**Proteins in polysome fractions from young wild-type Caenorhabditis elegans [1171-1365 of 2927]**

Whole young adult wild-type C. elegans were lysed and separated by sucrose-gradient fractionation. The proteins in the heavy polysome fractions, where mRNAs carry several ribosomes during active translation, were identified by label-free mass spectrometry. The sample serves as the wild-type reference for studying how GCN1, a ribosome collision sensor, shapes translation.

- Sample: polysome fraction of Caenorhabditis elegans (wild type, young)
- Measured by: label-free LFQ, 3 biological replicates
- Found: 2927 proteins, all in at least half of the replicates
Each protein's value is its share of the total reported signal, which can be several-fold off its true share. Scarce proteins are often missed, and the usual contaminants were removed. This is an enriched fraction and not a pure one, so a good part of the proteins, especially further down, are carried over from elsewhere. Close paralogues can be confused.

Rank	Gene	Accession	Description	Amount (ppm)	Detected in
1171	ctps-1	G5EC98	CTP synthase	54	3/3
1172	nath-10	O01757	RNA cytidine acetyltransferase	54	3/3
1173	CELE_W08F4.3	O02109	Sigma non-opioid intracellular receptor 1	54	3/3
1174	sftb-2	O16997	PSP proline-rich domain-containing protein	54	3/3
1175	famh-136	P30629	FAM161 homolog famh-136	54	2/3
1176	snr-7	Q9N4G9	Probable small nuclear ribonucleoprotein G	54	3/3
1177	tspo-1	B3WFW9	TspO/MBR family protein	54	3/3
1178	pmp-4	O45730	ABC transporter domain-containing protein	54	3/3
1179	T19H12.2	O01615	Acidic leucine-rich nuclear phosphoprotein 32-related protein 2	54	3/3
1180	CELE_T01D3.6	G5EEP7	IgGFc-binding protein-like	54	3/3
1181	act-4	P10986	Actin-4	54	3/3
1182	tofu-6	Q09293	Embryonic developmental protein tofu-6	53	3/3
1183	pezo-1	A0A061ACU2	Piezo-type mechanosensitive ion channel component 1	53	3/3
1184	rnp-3	Q21323	RRM domain-containing protein	53	3/3
1185	CELE_Y57G11A.2	G5EBG1	Vitelline membrane outer layer protein 1	53	3/3
1186	dpy-4	O62432	Nematode cuticle collagen N-terminal domain-containing protein	53	3/3
1187	snr-6	Q9XTU6	Probable small nuclear ribonucleoprotein E	53	3/3
1188	W03F9.1	O16999	Zinc finger protein ZPR1 homolog	53	3/3
1189	pro-1	Q22006	Pre-rRNA-processing protein pro-1	53	3/3
1190	dnj-23	Q22751	J domain-containing protein	53	3/3
1191	CELE_F55B11.2	O17891	DUF19 domain-containing protein	53	3/3
1192	lys-1	O62415	Lysozyme-like protein 1	53	3/3
1193	vha-14	P34462	V-type proton ATPase subunit D	52	3/3
1194	pgm-2	O45934	Phosphoglucomutase-2	52	3/3
1195	pho-14	O17373	Histidine acid phosphatase	52	3/3
1196	slc-30a9	Q3V5J4	Proton-coupled zinc antiporter SLC30A9, mitochondrial	52	3/3
1197	pho-1	Q19076	Intestinal acid phosphatase	52	3/3
1198	mmcm-1	Q23381	Probable methylmalonyl-CoA mutase, mitochondrial	52	3/3
1199	dod-19	O61874	IgGFc_binding domain-containing protein	52	3/3
1200	mix-1	Q09591	Mitotic chromosome and X-chromosome-associated protein mix-1	52	3/3
1201	K12H4.3	P34524	Ribosome biogenesis protein BRX1 homolog	52	3/3
1202	aly-3	Q21559	Chromatin target of PRMT1 protein C-terminal domain-containing protein	52	3/3
1203	rpa-1	Q19537	Probable replication factor A 73 kDa subunit	52	3/3
1204	mif-2	Q18785	MIF-like protein mif-2	52	3/3
1205	prp-3	Q21486	U4/U6 small nuclear ribonucleoprotein Prp3	52	3/3
1206	sart-3	Q17430	Spliceosome associated factor 3, U4/U6 recycling protein	52	3/3
1207	eif-3.F	Q18967	Eukaryotic translation initiation factor 3 subunit F	52	3/3
1208	C37H5.5	P91136	Nucleolar complex protein 3 homolog	52	3/3
1209	lnkn-1	P30639	Protein linkin	52	3/3
1210	elo-1	G5EEE5	Long chain fatty acid elongase 1	52	3/3
1211	CELE_W05B5.1	F5GUG7	Uncharacterized protein	52	3/3
1212	mrpl-13	Q95QL2	Ribosomal protein L13	52	3/3
1213	gsr-1	Q93379	Glutathione reductase, mitochondrial	52	3/3
1214	haf-2	O02086	ABC-type antigen peptide transporter	52	3/3
1215	gly-8	O45293	Probable N-acetylgalactosaminyltransferase 8	51	3/3
1216	CELE_F21D5.7	G5EE80	Signal recognition particle 54 kDa protein	51	3/3
1217	F52C9.3	Q10123	Uncharacterized protein F52C9.3	51	3/3
1218	tbg-1	P34475	Tubulin gamma chain	51	3/3
1219	cope-1	O62246	Coatomer subunit epsilon	51	3/3
1220	asp-1	G5EEI4	Aspartic protease 1	51	3/3
1221	mrps-27	G5ECC9	Ig-like domain-containing protein	51	3/3
1222	ntfc-1	Q86MI3	Cytosolic purine 5'-nucleotidase	51	3/3
1223	ztf-7	Q20448	Zinc finger protein ztf-7	51	3/3
1224	smg-2	O76512	Regulator of nonsense transcripts 1	51	3/3
1225	CELE_T13H5.8	Q95QB1	Lipid scramblase CLPTM1L	51	3/3
1226	marb-1	Q20062	Isochorismatase domain-containing protein 1	51	3/3
1227	C23H3.2	H2KYX4	DUF3810 domain-containing protein	51	3/3
1228	mrpl-54	O17839	Large ribosomal subunit protein mL54	51	3/3
1229	wago-4	O62275	Argonaute protein wago-4	51	3/3
1230	CELE_F48E8.3	Q09567	fumarate reductase (NADH)	50	3/3
1231	byn-1	Q20932	Uncharacterized protein byn-1	50	3/3
1232	oma-1	G5EC86	CCCH-type zinc finger protein oma-1	50	3/3
1233	pat-2	P34446	Integrin alpha pat-2	50	3/3
1234	C30H6.9	Q9XVR5	Altered inheritance of mitochondria protein 36, mitochondrial	50	3/3
1235	swsn-1	G5EF87	SWI/SNF complex subunit SMARCC2	50	3/3
1236	fecl-1	G5EBW5	FErroChelatase-Like	50	3/3
1237	lem-2	Q9XTB5	LEM protein 2	50	3/3
1238	B0379.1	Q9XU45	Uncharacterized protein	50	3/3
1239	CELE_R12E2.13	O61793	MIR domain-containing protein	50	3/3
1240	CELE_T12D8.9	G5EBU8	Protein PFC0760c-like	50	3/3
1241	acin-1	P91156	SAP domain-containing protein	50	3/3
1242	ppm-2	P49596	Probable protein phosphatase 2C T23F11.1	50	3/3
1243	mrpl-22	Q9XX18	Large ribosomal subunit protein uL22m	50	3/3
1244	arf-5	G5EFK4	ADP-ribosylation factor	50	3/3
1245	usp-14	Q17361	Ubiquitin carboxyl-terminal hydrolase 14	50	3/3
1246	CELE_Y73E7A.1	Q9GUM1	Coiled-coil domain-containing protein	49	3/3
1247	mct-2	Q9UAT3	Major facilitator superfamily (MFS) profile domain-containing protein	49	3/3
1248	pcp-5	P34676	Prolyl carboxy peptidase like protein 5	49	3/3
1249	atx-2	G5ED29	Ataxin-2 homolog	49	3/3
1250	gstk-1	Q09652	Glutathione S-transferase kappa 1	49	3/3
1251	CELE_Y105C5B.5	Q9U315	DUF4440 domain-containing protein	49	3/3
1252	scm-1	G5EED5	Secretory carrier-associated membrane protein	49	3/3
1253	tag-280	Q9U3J2	Transmembrane protein	49	3/3
1254	rpb-2	Q10578	DNA-directed RNA polymerase II subunit RPB2	49	3/3
1255	ZK1236.5	P34621	Uncharacterized protein ZK1236.5	49	3/3
1256	arx-2	P53489	Actin-related protein 2	49	3/3
1257	attf-2	O17406	AT hook Transcription Factor family	49	3/3
1258	lmtr-5	O17268	Late endosomal/lysosomal adaptor and MAPK and MTOR activator 5	48	3/3
1259	F56F10.1	P90893	Putative serine protease F56F10.1	48	3/3
1260	CELE_T12B3.3	Q9UAW8	GP-PDE domain-containing protein	48	3/3
1261	clec-87	Q9XVS3	C-type lectin domain-containing protein 87	48	3/3
1262	spl-3	Q966E7	sphinganine-1-phosphate aldolase	48	3/3
1263	copd-1	Q09236	Probable coatomer subunit delta	48	3/3
1264	CELE_Y95D11A.1	Q9U1P7	Large ribosomal subunit protein mL52	48	3/3
1265	sly-1	A7LPF3	Sec1 family domain-containing protein 1	48	3/3
1266	sqrd-1	C6KRP5	Sulfide:quinone oxidoreductase, mitochondrial	48	3/3
1267	rab-5	P91857	small monomeric GTPase	48	3/3
1268	dhs-19	Q22392	DeHydrogenases, Short chain	48	3/3
1269	ttr-24	Q9XXR4	TransThyretin-Related family domain	48	3/3
1270	glrx-3	H2KZJ5	Glutaredoxin 3	48	3/3
1271	CELE_W03F11.4	O01777	Protein-tyrosine-phosphatase	48	3/3
1272	chn-1	G5ECY6	E3 ubiquitin-protein ligase CHIP	48	3/3
1273	CELE_Y37E11AM.3	U4PBL3	3-dehydrosphinganine reductase	48	3/3
1274	nsun-2	Q9BL15	tRNA (cytosine(34)-C(5))-methyltransferase	48	3/3
1275	dnc-1	L8E938	Dynactin subunit 1	48	3/3
1276	gsk-3	Q9U2Q9	Glycogen synthase kinase-3	48	3/3
1277	acl-14	O01882	Phospholipid/glycerol acyltransferase domain-containing protein	48	3/3
1278	pbs-4	P91477	Proteasome subunit beta type-2	48	3/3
1279	pab-2	Q19579	Polyadenylate-binding protein	48	3/3
1280	spat-2	A0A1I6CM87	Protein lilliputian	48	3/3
1281	aly-2	O62183	Chromatin target of PRMT1 protein C-terminal domain-containing protein	47	3/3
1282	osm-1	Q22830	Intraflagellar transport protein osm-1	47	2/3
1283	CELE_F54F7.3	Q20790	DUF19 domain-containing protein	47	3/3
1284	daf-41	Q23280	Co-chaperone protein daf-41	47	3/3
1285	selt-1.1	Q9U3N5	Thioredoxin reductase-like selenoprotein T homolog selt-1.1	47	3/3
1286	jmjc-1	O01658	Bifunctional lysine-specific demethylase and histidyl-hydroxylase NO66	47	3/3
1287	nud-1	G5EE74	Nuclear migration protein nudC	47	3/3
1288	C46G7.2	O02141	Uncharacterized protein	47	3/3
1289	epg-3	Q9XWU8	Ectopic P granules protein 3	47	3/3
1290	dpf-4	Q19086	Peptidase S9 prolyl oligopeptidase catalytic domain-containing protein	47	3/3
1291	CELE_R04F11.5	Q8WQD7	Mitochondrial import inner membrane translocase subunit Tim29	47	3/3
1292	C26B9.5	Q18198	Serine protease K12H4.7	47	3/3
1293	hmg-1.1	G5EFV4	HMG box domain-containing protein	47	3/3
1294	klc-2	P46822	Kinesin light chain	47	3/3
1295	cup-2	Q93561	Derlin-1	46	3/3
1296	cash-1	G5EE12	Striatin N-terminal domain-containing protein	46	3/3
1297	CELE_F33H2.6	O62216	Regulator of microtubule dynamics protein 1	46	3/3
1298	faxc-1	Q9NA74	GST N-terminal domain-containing protein	46	3/3
1299	apb-1	Q9N4F3	AP complex subunit beta	46	3/3
1300	mrps-15	Q9NAP9	Small ribosomal subunit protein uS15m	46	3/3
1301	sup-46	Q9XVS2	RRM domain-containing protein	46	3/3
1302	spt-16	Q9N5R9	FACT complex subunit spt-16	46	3/3
1303	acox-3	Q20992	Acyl-coenzyme A oxidase acox-3	46	3/3
1304	lbp-4	Q23092	Fatty acid-binding protein homolog 4	46	3/3
1305	cisd-3.1	Q9U3A1	Iron-binding zinc finger CDGSH type domain-containing protein	46	3/3
1306	ampd-1	H2KZ18	AMP deaminase	46	3/3
1307	CELE_F58B3.6	Q20965	Interferon-related developmental regulator N-terminal domain-containing protein	46	3/3
1308	snr-3	Q10013	Probable small nuclear ribonucleoprotein Sm D1	46	3/3
1309	R05D3.12	P34534	Putative DNA topoisomerase 2, mitochondrial	46	3/3
1310	CELE_W04C9.4	Q9TZE4	Uncharacterized protein	46	3/3
1311	zwl-1	Q95XP9	Protein zwilch homolog	46	3/3
1312	lap-1	P34629	Leucine aminopeptidase 1	46	3/3
1313	pgp-6	Q1ZXU6	p-GlycoProtein related	46	3/3
1314	CELE_Y46E12BL.2	Q965N8	Ribosomal RNA-processing protein 12-like conserved domain-containing protein	46	3/3
1315	CELE_Y54F10AL.1	Q9BL66	GDT1 family protein	46	3/3
1316	men-1	Q9U296	Malic enzyme	45	3/3
1317	CELE_F27C1.6	P91280	Small-subunit processome	45	3/3
1318	CELE_H03A11.2	G5EFE3	NLPC_P60 domain-containing protein	45	3/3
1319	uaf-1	P90978	Splicing factor U2AF 65 kDa subunit	45	3/3
1320	pycr-1	Q21544	Pyrroline-5-carboxylate reductase	45	3/3
1321	psd-1	Q10949	Phosphatidylserine decarboxylase proenzyme, mitochondrial	45	3/3
1322	mrpl-18	P34378	Large ribosomal subunit protein uL18m	45	3/3
1323	skpo-1	Q20616	Peroxidase skpo-1	45	3/3
1324	bub-3	Q9XWH0	Mitotic checkpoint protein bub-3	45	3/3
1325	irg-7	A0A131MBU3	Protein irg-7	45	3/3
1326	dnj-2	Q17433	DnaJ homolog dnj-2	45	3/3
1327	tiar-1	Q95QV8	Cytotoxic granule-associated RNA binding protein tiar-1	45	3/3
1328	ndrr-1	Q9U283	Protein NDRG3	45	3/3
1329	try-14	Q9GPA1	Peptidase S1 domain-containing protein	45	3/3
1330	CELE_Y71G12B.10	Q95XN1	hydroxymethylglutaryl-CoA lyase	45	2/3
1331	gmpr-1	O16294	GMP reductase	45	3/3
1332	rpn-13	Q09289	Proteasomal ubiquitin receptor ADRM1 homolog	45	3/3
1333	syx-5	Q20797	Putative syntaxin-5	44	3/3
1334	dnj-11	Q94216	DnaJ homolog subfamily C member 2	44	3/3
1335	trap-3	Q95XS1	Translocon-associated protein subunit gamma	44	2/3
1336	pqn-59	O61708	Prion-like (glutamine/asparagine-rich) domain bearing protein pqn-59	44	3/3
1337	Q20514	Q20514	Sulfhydryl oxidase	44	3/3
1338	baf-1	Q03565	Barrier-to-autointegration factor 1	44	3/3
1339	tba-4	G5EDD4	Tubulin alpha chain	44	3/3
1340	hsp-75	Q2L6Y6	Histidine kinase/HSP90-like ATPase domain-containing protein	44	3/3
1341	rpoa-1	G5ED21	DNA-directed RNA polymerase	44	3/3
1342	lin-41	Q9U489	Protein lin-41	44	3/3
1343	npp-13	Q9BKT9	Nuclear pore protein	44	3/3
1344	pqn-83	Q69YZ0	CX domain-containing protein	44	3/3
1345	rips-1	O01593	Methyltransferase domain-containing protein	44	3/3
1346	mrpl-1	Q7KPW7	39S ribosomal protein L1, mitochondrial	44	3/3
1347	app-1	O44750	Xaa-Pro aminopeptidase app-1	44	3/3
1348	CELE_Y61A9LA.10	Q9N306	Bms1-type G domain-containing protein	43	3/3
1349	CELE_T02H6.1	A9D0C6	WD_REPEATS_REGION domain-containing protein	43	3/3
1350	CELE_D2030.2	P90788	ATP-dependent Clp protease ATP-binding subunit clpX-like, mitochondrial	43	3/3
1351	ogdh-2	Q23629	Probable 2-oxoadipate dehydrogenase complex component E1 homolog	43	3/3
1352	cid-1	Q09409	4Fe-4S ferredoxin-type domain-containing protein	43	3/3
1353	pfd-5	Q21993	Probable prefoldin subunit 5	43	3/3
1354	wago-1	Q21770	Argonaute protein wago-1	43	3/3
1355	perm-3	Q9N4N3	ER membrane protein complex subunit 4	43	3/3
1356	C06E1.9	P34304	Uncharacterized protein C06E1.9	43	3/3
1357	yif-1	Q20913	Protein YIF1	43	3/3
1358	msd-2	G5EEJ7	MSP domain-containing protein	43	3/3
1359	CELE_F25G6.9	O16928	Signal recognition particle 14 kDa protein	43	3/3
1360	let-418	G5EBZ4	Protein let-418	43	3/3
1361	abce-1	Q9U2K8	ABC transporter, class E	43	3/3
1362	dad-1	P52872	Dolichyl-diphosphooligosaccharide--protein glycosyltransferase subunit dad-1	43	3/3
1363	cav-1	Q94051	Caveolin-1	43	3/3
1364	smgl-1	P90841	Neuroblastoma-amplified sequence	43	3/3
1365	fah-1	Q94272	Fumarylacetoacetase	43	3/3